# Proteins of laser-microdissected villi from mouse small intestine [1-256 of 1026]

Villus regions were cut by laser capture microdissection from toluidine blue-stained frozen sections of mouse small intestine and analysed by label-free shotgun proteomics. Villi are lined mainly by absorptive enterocytes, with goblet and enteroendocrine cells, around a core of lamina propria, capillaries and a central lacteal.

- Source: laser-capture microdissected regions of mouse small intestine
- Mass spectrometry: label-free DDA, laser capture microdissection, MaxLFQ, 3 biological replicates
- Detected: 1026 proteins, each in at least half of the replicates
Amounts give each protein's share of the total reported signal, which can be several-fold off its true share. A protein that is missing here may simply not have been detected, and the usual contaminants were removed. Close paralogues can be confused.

| rank | symbol | description | abundance (%) |
| --- | --- | --- | --- |
| 1 | H2ac4 | Histone H2A type 1-B | 7.9 |
| 2 | H2bc7 | Histone H2B type 1-F/J/L | 6.9 |
| 3 | H4c1 | Histone H4 | 6.4 |
| 4 | Cltc | Clathrin heavy chain 1 | 4.7 |
| 5 | Mvp | Major vault protein | 3.9 |
| 6 | Lgals2 | Galectin-2 | 2.6 |
| 7 | Krt8 | Keratin, type II cytoskeletal 8 | 1.7 |
| 8 | Slc25a5 | ADP/ATP translocase 2 | 1.1 |
| 9 | Krt19 | Keratin, type I cytoskeletal 19 | 1 |
| 10 | Calm1 | Calmodulin-1 | 1 |
| 11 | Acta2 | Actin, aortic smooth muscle | 0.88 |
| 12 | H3c1 | Histone H3.1 | 0.84 |
| 13 | Tuba1a | Tubulin alpha-1A chain | 0.77 |
| 14 | Myh9 | Myosin-9 | 0.76 |
| 15 | Atp1a1 | Sodium/potassium-transporting ATPase subunit alpha-1 | 0.68 |
| 16 | Dsc2 | Desmocollin-2 | 0.68 |
| 17 | Atp1b1 | Sodium/potassium-transporting ATPase subunit beta-1 | 0.66 |
| 18 | Cdh17 | Cadherin-17 | 0.65 |
| 19 | Lgals4 | Galectin-4 | 0.58 |
| 20 | Chd4 | Chromodomain-helicase-DNA-binding protein 4 | 0.56 |
| 21 | Anpep | Aminopeptidase N | 0.49 |
| 22 | Atp5f1a | ATP synthase F(1) complex subunit alpha, mitochondrial | 0.49 |
| 23 | Hspa8 | Heat shock cognate 71 kDa protein | 0.48 |
| 24 | Mttp | Microsomal triglyceride transfer protein large subunit | 0.45 |
| 25 | Plin3 | Perilipin-3 | 0.42 |
| 26 | Ddost | Dolichyl-diphosphooligosaccharide--protein glycosyltransferase 48 kDa subunit | 0.39 |
| 27 | Atp5mf | ATP synthase F(0) complex subunit f, mitochondrial | 0.39 |
| 28 | Vwa5a | von Willebrand factor A domain-containing protein 5A | 0.39 |
| 29 | Mtco2 | Cytochrome c oxidase subunit 2 | 0.34 |
| 30 | Apoa1 | Apolipoprotein A-I | 0.34 |
| 31 | Vil1 | Villin-1 | 0.33 |
| 32 | Tubb5 | Tubulin beta-5 chain | 0.32 |
| 33 | Vim | Vimentin | 0.32 |
| 34 | Ckmt1 | Creatine kinase U-type, mitochondrial | 0.31 |
| 35 | Acsl5 | Long-chain-fatty-acid--CoA ligase 5 | 0.31 |
| 36 | Atp5pb | ATP synthase peripheral stalk subunit b, mitochondrial | 0.3 |
| 37 | Lama2 | Laminin subunit alpha-2 | 0.3 |
| 38 | Tuba1b | Tubulin alpha-1B chain | 0.3 |
| 39 | Rplp2 | Large ribosomal subunit protein P2 | 0.29 |
| 40 | Cyb5r3 | NADH-cytochrome b5 reductase 3 | 0.29 |
| 41 | H2ac20 | Histone H2A type 2-C | 0.29 |
| 42 | Cyp3a13 | Cytochrome P450 3A13 | 0.29 |
| 43 | Hnrnpm | Heterogeneous nuclear ribonucleoprotein M | 0.29 |
| 44 | Rrbp1 | Ribosome-binding protein 1 | 0.28 |
| 45 | Anxa4 | Annexin A4 | 0.28 |
| 46 | Canx | Calnexin | 0.27 |
| 47 | Krt20 | Keratin, type I cytoskeletal 20 | 0.27 |
| 48 | Atp5f1b | ATP synthase F(1) complex catalytic subunit beta, mitochondrial | 0.25 |
| 49 | Maoa | Amine oxidase [flavin-containing] A | 0.25 |
| 50 | Slc25a4 | ADP/ATP translocase 1 | 0.24 |
| 51 | Sptan1 | Spectrin alpha chain, non-erythrocytic 1 | 0.24 |
| 52 | Col6a4 | Collagen alpha-4(VI) chain | 0.24 |
| 53 | Hadha | Trifunctional enzyme subunit alpha, mitochondrial | 0.24 |
| 54 | Prdx4 | Peroxiredoxin-4 | 0.24 |
| 55 | Myh14 | Myosin-14 | 0.23 |
| 56 | Ywhag | 14-3-3 protein gamma | 0.22 |
| 57 | Tuba4a | Tubulin alpha-4A chain | 0.21 |
| 58 | Vdac2 | Non-selective voltage-gated ion channel VDAC2 | 0.21 |
| 59 | Phb1 | Prohibitin 1 | 0.21 |
| 60 | Hspa5 | Endoplasmic reticulum chaperone BiP | 0.21 |
| 61 | Rpl14 | Large ribosomal subunit protein eL14 | 0.21 |
| 62 | Arf3 | ADP-ribosylation factor 3 | 0.2 |
| 63 | Macroh2a1 | Core histone macro-H2A.1 | 0.2 |
| 64 | Ssr4 | Translocon-associated protein subunit delta | 0.2 |
| 65 | Vdac3 | Non-selective voltage-gated ion channel VDAC3 | 0.19 |
| 66 | Lrrc59 | Leucine-rich repeat-containing protein 59 | 0.19 |
| 67 | Rps4x | Small ribosomal subunit protein eS4 | 0.18 |
| 68 | Myo6 | Unconventional myosin-VI | 0.18 |
| 69 | Tgm2 | Protein-glutamine gamma-glutamyltransferase 2 | 0.18 |
| 70 | H2ax | Histone H2AX | 0.18 |
| 71 | Myh11 | Myosin-11 | 0.18 |
| 72 | Rpl4 | Large ribosomal subunit protein uL4 | 0.18 |
| 73 | Rps9 | Small ribosomal subunit protein uS4 | 0.17 |
| 74 | P4hb | Protein disulfide-isomerase | 0.17 |
| 75 | Cdc42bpb | Serine/threonine-protein kinase MRCK beta | 0.17 |
| 76 | Myl6 | Myosin light polypeptide 6 | 0.16 |
| 77 | Des | Desmin | 0.16 |
| 78 | H2-D1 | H-2 class I histocompatibility antigen, D-B alpha chain | 0.16 |
| 79 | Epcam | Epithelial cell adhesion molecule | 0.16 |
| 80 | Cox4i1 | Cytochrome c oxidase subunit 4 isoform 1, mitochondrial | 0.15 |
| 81 | Gpd2 | Glycerol-3-phosphate dehydrogenase, mitochondrial | 0.15 |
| 82 | Flnb | Filamin-B | 0.15 |
| 83 | Rpn1 | Dolichyl-diphosphooligosaccharide--protein glycosyltransferase subunit 1 | 0.15 |
| 84 | Dad1 | Dolichyl-diphosphooligosaccharide--protein glycosyltransferase subunit DAD1 | 0.15 |
| 85 | Cavin1 | Caveolae-associated protein 1 | 0.15 |
| 86 | Slc3a2 | Amino acid transporter heavy chain SLC3A2 | 0.15 |
| 87 | Myof | Myoferlin | 0.14 |
| 88 | Ctnnb1 | Catenin beta-1 | 0.14 |
| 89 | Rab7a | Ras-related protein Rab-7a | 0.14 |
| 90 | Cdh1 | Cadherin-1 | 0.14 |
| 91 | Pfn1 | Profilin-1 | 0.14 |
| 92 | Prdx1 | Peroxiredoxin-1 | 0.14 |
| 93 | Iqgap2 | Ras GTPase-activating-like protein IQGAP2 | 0.13 |
| 94 | Acta1 | Actin, alpha skeletal muscle | 0.13 |
| 95 | Ctnna1 | Catenin alpha-1 | 0.13 |
| 96 | Enpep | Glutamyl aminopeptidase | 0.13 |
| 97 | Cast | Calpastatin | 0.13 |
| 98 | Gdpd1 | Lysophospholipase D GDPD1 | 0.13 |
| 99 | Actb | Actin, cytoplasmic 1 | 0.13 |
| 100 | Col6a2 | Collagen alpha-2(VI) chain | 0.13 |
| 101 | Flna | Filamin-A | 0.13 |
| 102 | Coro1c | Coronin-1C | 0.13 |
| 103 | Hyou1 | Hypoxia up-regulated protein 1 | 0.12 |
| 104 | Myo1a | Unconventional myosin-Ia | 0.12 |
| 105 | Myl12b | Myosin regulatory light chain 12B | 0.12 |
| 106 | Ctnna2 | Catenin alpha-2 | 0.12 |
| 107 | Rplp0 | Large ribosomal subunit protein uL10 | 0.12 |
| 108 | Dpp4 | Dipeptidyl peptidase 4 | 0.12 |
| 109 | Phb2 | Prohibitin-2 | 0.12 |
| 110 | Plec | Plectin | 0.12 |
| 111 | Iqgap1 | Ras GTPase-activating-like protein IQGAP1 | 0.12 |
| 112 | Atp5mg | ATP synthase F(0) complex subunit g, mitochondrial | 0.12 |
| 113 | Ywhah | 14-3-3 protein eta | 0.12 |
| 114 | Cyb5b | Cytochrome b5 type B | 0.12 |
| 115 | Enpp7 | Ectonucleotide pyrophosphatase/phosphodiesterase family member 7 | 0.12 |
| 116 | Hsd17b11 | Estradiol 17-beta-dehydrogenase 11 | 0.11 |
| 117 | Vdac1 | Non-selective voltage-gated ion channel VDAC1 | 0.11 |
| 118 | Etfa | Electron transfer flavoprotein subunit alpha, mitochondrial | 0.11 |
| 119 | Naaladl1 | Aminopeptidase NAALADL1 | 0.11 |
| 120 | Tm9sf2 | Transmembrane 9 superfamily member 2 | 0.11 |
| 121 | Gfpt1 | Glutamine--fructose-6-phosphate aminotransferase [isomerizing] 1 | 0.11 |
| 122 | Slc27a4 | Long-chain fatty acid transport protein 4 | 0.11 |
| 123 | Mtarc2 | Mitochondrial amidoxime reducing component 2 | 0.11 |
| 124 | Hsp90b1 | Endoplasmin | 0.11 |
| 125 | Cndp2 | Cytosolic non-specific dipeptidase | 0.11 |
| 126 | Rpl7a | Large ribosomal subunit protein eL8 | 0.11 |
| 127 | Rpn2 | Dolichyl-diphosphooligosaccharide--protein glycosyltransferase subunit 2 | 0.11 |
| 128 | Ndufa9 | NADH dehydrogenase [ubiquinone] 1 alpha subcomplex subunit 9, mitochondrial | 0.11 |
| 129 | Cand1 | Cullin-associated NEDD8-dissociated protein 1 | 0.11 |
| 130 | Lamc1 | Laminin subunit gamma-1 | 0.11 |
| 131 | Lmna | Prelamin-A/C | 0.11 |
| 132 | Rpl6 | Large ribosomal subunit protein eL6 | 0.11 |
| 133 | Ywhaz | 14-3-3 protein zeta/delta | 0.11 |
| 134 | Cyc1 | Cytochrome c1, heme protein, mitochondrial | 0.11 |
| 135 | Atp2a2 | Sarcoplasmic/endoplasmic reticulum calcium ATPase 2 | 0.1 |
| 136 | Dlst | Dihydrolipoyllysine-residue succinyltransferase component of 2-oxoglutarate dehydrogenase complex, mitochondrial | 0.1 |
| 137 | Tpm1 | Tropomyosin alpha-1 chain | 0.1 |
| 138 | Rpl13a | Large ribosomal subunit protein uL13 | 0.099 |
| 139 | Dhx9 | ATP-dependent RNA helicase A | 0.099 |
| 140 | Hnrnpu | Heterogeneous nuclear ribonucleoprotein U | 0.099 |
| 141 | Dync1h1 | Cytoplasmic dynein 1 heavy chain 1 | 0.098 |
| 142 | Apob | Apolipoprotein B-100 | 0.098 |
| 143 | Acin1 | Apoptotic chromatin condensation inducer in the nucleus | 0.097 |
| 144 | Rab1a | Ras-related protein Rab-1A | 0.097 |
| 145 | Eef2 | Elongation factor 2 | 0.094 |
| 146 | Cps1 | Carbamoyl-phosphate synthase [ammonia], mitochondrial | 0.093 |
| 147 | Mep1b | Meprin A subunit beta | 0.092 |
| 148 | H2az1 | Histone H2A.Z | 0.092 |
| 149 | Rps6 | Small ribosomal subunit protein eS6 | 0.089 |
| 150 | Agr2 | Anterior gradient protein 2 homolog | 0.089 |
| 151 | Cdc42 | Cell division control protein 42 homolog | 0.088 |
| 152 | Pdia3 | Protein disulfide-isomerase A3 | 0.088 |
| 153 | Slc25a3 | Solute carrier family 25 member 3 | 0.087 |
| 154 | Tln1 | Talin-1 | 0.087 |
| 155 | Alb | Albumin | 0.087 |
| 156 | Sfxn1 | Sideroflexin-1 | 0.087 |
| 157 | Lman2 | Vesicular integral-membrane protein VIP36 | 0.087 |
| 158 | Col6a1 | Collagen alpha-1(VI) chain | 0.086 |
| 159 | Actn4 | Alpha-actinin-4 | 0.086 |
| 160 | Tgfbi | Transforming growth factor-beta-induced protein ig-h3 | 0.085 |
| 161 | Hspa9 | Stress-70 protein, mitochondrial | 0.085 |
| 162 | Cse1l | Exportin-2 | 0.084 |
| 163 | Rpl10a | Large ribosomal subunit protein uL1 | 0.084 |
| 164 | Eln | Elastin | 0.083 |
| 165 | Letm1 | Mitochondrial proton/calcium exchanger protein | 0.082 |
| 166 | Tomm22 | Mitochondrial import receptor subunit TOM22 homolog | 0.082 |
| 167 | Rps3 | Small ribosomal subunit protein uS3 | 0.082 |
| 168 | Mdh2 | Malate dehydrogenase, mitochondrial | 0.081 |
| 169 | Uqcrq | Cytochrome b-c1 complex subunit 8 | 0.081 |
| 170 | Ces2e | Pyrethroid hydrolase Ces2e | 0.081 |
| 171 | Clca4a | Calcium-activated chloride channel regulator 4A | 0.081 |
| 172 | Uqcrfs1 | Cytochrome b-c1 complex subunit Rieske, mitochondrial | 0.08 |
| 173 | Anxa13 | Annexin A13 | 0.079 |
| 174 | Rpl7 | Large ribosomal subunit protein uL30 | 0.079 |
| 175 | Rps16 | Small ribosomal subunit protein uS9 | 0.079 |
| 176 | Slc51b | Organic solute transporter subunit beta | 0.078 |
| 177 | Pls1 | Plastin-1 | 0.078 |
| 178 | Aldh1a1 | Aldehyde dehydrogenase 1A1 | 0.077 |
| 179 | Tubb4b | Tubulin beta-4B chain | 0.077 |
| 180 | Epb41l3 | Band 4.1-like protein 3 | 0.077 |
| 181 | Apoa4 | Apolipoprotein A-IV | 0.076 |
| 182 | Ndufb5 | NADH dehydrogenase [ubiquinone] 1 beta subcomplex subunit 5, mitochondrial | 0.076 |
| 183 | Lmnb1 | Lamin-B1 | 0.076 |
| 184 | Aoc1 | Diamine oxidase [copper-containing] | 0.075 |
| 185 | Atp5pf | ATP synthase peripheral stalk subunit F6, mitochondrial | 0.075 |
| 186 | Tufm | Elongation factor Tu, mitochondrial | 0.075 |
| 187 | Slc25a24 | Mitochondrial adenyl nucleotide antiporter SLC25A24 | 0.075 |
| 188 | Rap1a | Ras-related protein Rap-1A | 0.075 |
| 189 | Atp5f1c | ATP synthase F(1) complex subunit gamma, mitochondrial | 0.074 |
| 190 | Hba | Hemoglobin subunit alpha | 0.073 |
| 191 | Tubb2b | Tubulin beta-2B chain | 0.072 |
| 192 | Txn | Thioredoxin | 0.072 |
| 193 | Cyp2d26 | Cytochrome P450 2D26 | 0.072 |
| 194 | Anxa2 | Annexin A2 | 0.071 |
| 195 | Cope | Coatomer subunit epsilon | 0.071 |
| 196 | Uso1 | General vesicular transport factor p115 | 0.071 |
| 197 | Eef1a1 | Elongation factor 1-alpha 1 | 0.07 |
| 198 | Uqcr10 | Cytochrome b-c1 complex subunit 9 | 0.07 |
| 199 | Rpsa | Small ribosomal subunit protein uS2 | 0.07 |
| 200 | Rps8 | Small ribosomal subunit protein eS8 | 0.07 |
| 201 | Hnrnpc | Heterogeneous nuclear ribonucleoproteins C1/C2 | 0.07 |
| 202 | Rmdn3 | Regulator of microtubule dynamics protein 3 | 0.069 |
| 203 | Cyb5a | Cytochrome b5 | 0.068 |
| 204 | Rps3a | Small ribosomal subunit protein eS1 | 0.068 |
| 205 | Mtch2 | Mitochondrial carrier homolog 2 | 0.068 |
| 206 | Pgrmc1 | Membrane-associated progesterone receptor component 1 | 0.068 |
| 207 | Gnai2 | Guanine nucleotide-binding protein G(i) subunit alpha-2 | 0.068 |
| 208 | Sec22b | Vesicle-trafficking protein SEC22b | 0.067 |
| 209 | Cyp4v2 | Cytochrome P450 4V2 | 0.067 |
| 210 | Tmed10 | Transmembrane emp24 domain-containing protein 10 | 0.067 |
| 211 | Hsp90ab1 | Heat shock protein HSP 90-beta | 0.067 |
| 212 | Aldh3a2 | Aldehyde dehydrogenase family 3 member A2 | 0.067 |
| 213 | Epx | Eosinophil peroxidase | 0.067 |
| 214 | Slc6a19 | Sodium-dependent neutral amino acid transporter B(0)AT1 | 0.067 |
| 215 | Stt3a | Dolichyl-diphosphooligosaccharide--protein glycosyltransferase subunit STT3A | 0.066 |
| 216 | Samhd1 | Deoxynucleoside triphosphate triphosphohydrolase SAMHD1 | 0.066 |
| 217 | Erlin2 | Erlin-2 | 0.065 |
| 218 | Chdh | Choline dehydrogenase, mitochondrial | 0.065 |
| 219 | Sptbn1 | Spectrin beta chain, non-erythrocytic 1 | 0.065 |
| 220 | Emc1 | ER membrane protein complex subunit 1 | 0.065 |
| 221 | Itgb1 | Integrin beta-1 | 0.065 |
| 222 | Dpep1 | Dipeptidase 1 | 0.064 |
| 223 | Anxa6 | Annexin A6 | 0.063 |
| 224 | Pdia6 | Protein disulfide-isomerase A6 | 0.063 |
| 225 | Eef1b | Elongation factor 1-beta | 0.063 |
| 226 | Prdx2 | Peroxiredoxin-2 | 0.063 |
| 227 | Slc5a1 | Sodium/glucose cotransporter 1 | 0.062 |
| 228 | Tkt | Transketolase | 0.062 |
| 229 | Samm50 | Sorting and assembly machinery component 50 homolog | 0.062 |
| 230 | Serpinb1a | Leukocyte elastase inhibitor A | 0.062 |
| 231 | Slc25a10 | Mitochondrial dicarboxylate carrier | 0.062 |
| 232 | Cnnm4 | Metal transporter CNNM4 | 0.062 |
| 233 | Por | NADPH--cytochrome P450 reductase | 0.062 |
| 234 | Ssr1 | Translocon-associated protein subunit alpha | 0.062 |
| 235 | Myo1d | Unconventional myosin-Id | 0.061 |
| 236 | Hnrnpa3 | Heterogeneous nuclear ribonucleoprotein A3 | 0.061 |
| 237 | Safb | Scaffold attachment factor B1 | 0.061 |
| 238 | Tkfc | Triokinase/FMN cyclase | 0.06 |
| 239 | Rpl27 | Large ribosomal subunit protein eL27 | 0.06 |
| 240 | Rnh1 | Ribonuclease inhibitor | 0.06 |
| 241 | Rpl12 | Large ribosomal subunit protein uL11 | 0.06 |
| 242 | Slc25a11 | Mitochondrial 2-oxoglutarate/malate carrier protein | 0.06 |
| 243 | B4galnt2 | Beta-1,4 N-acetylgalactosaminyltransferase 2 | 0.059 |
| 244 | Hkdc1 | Hexokinase HKDC1 | 0.059 |
| 245 | Bgn | Biglycan | 0.059 |
| 246 | Ndufa4 | Cytochrome c oxidase subunit NDUFA4 | 0.059 |
| 247 | Mpp1 | 55 kDa erythrocyte membrane protein | 0.058 |
| 248 | Hnrnpf | Heterogeneous nuclear ribonucleoprotein F | 0.058 |
| 249 | Muc13 | Mucin-13 | 0.058 |
| 250 | Atp5me | ATP synthase F(0) complex subunit e, mitochondrial | 0.058 |
| 251 | Actn1 | Alpha-actinin-1 | 0.057 |
| 252 | Immt | MICOS complex subunit Mic60 | 0.057 |
| 253 | Myl9 | Myosin regulatory light polypeptide 9 | 0.057 |
| 254 | Ndufa13 | NADH dehydrogenase [ubiquinone] 1 alpha subcomplex subunit 13 | 0.057 |
| 255 | Gnb4 | Guanine nucleotide-binding protein subunit beta-4 | 0.056 |
| 256 | Pof1b | Protein POF1B | 0.056 |

Histones and absorptive-enterocyte proteins rank near the top, including villin, aminopeptidase N, microsomal triglyceride transfer protein, apolipoprotein A-I, cadherin-17, galectins 2 and 4, and keratins 8, 19 and 20. Smooth muscle actin and vimentin most likely come from the villus core, which holds fibroblasts and smooth muscle fibres alongside the lacteal.